**PF3D7_0720700 (Phosphoinositide-binding protein, putative) in Plasmodium falciparum [Q8IBP4]**

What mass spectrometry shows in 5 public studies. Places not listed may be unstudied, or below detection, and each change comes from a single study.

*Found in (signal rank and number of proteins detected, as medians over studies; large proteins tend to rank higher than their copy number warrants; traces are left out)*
  gametocytes	#660 of 3300 (2 studies, 600 to 710)
  cultured cells	#880 of 3800 (2 studies, 490 to 1300)
  asexual blood stage (Plasmodium falciparum with Homo sapiens)	#1700 of 5900 (1 study)
  cultured cells (Plasmodium falciparum with Homo sapiens)	#1200 of 2500 (1 study)

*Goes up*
  GID1 knockout vs wild type [Plasmodium falciparum parasites in cultured human red blood cells, whole cell lysate]: 1.7× (n=5)
  GID2 knockout vs wild type [Plasmodium falciparum parasites in cultured human red blood cells, whole cell lysate]: 1.8× (n=5)